13-HpOTrE

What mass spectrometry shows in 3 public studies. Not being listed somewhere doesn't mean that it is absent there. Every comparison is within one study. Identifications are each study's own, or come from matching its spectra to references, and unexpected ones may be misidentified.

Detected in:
• mother bulb (Corydalis yanhusuo): 1 study
• son bulb (Corydalis yanhusuo): 1 study
• fruit (Eriobotrya japonica): 1 study
• fruit (Prunus armeniaca): 1 study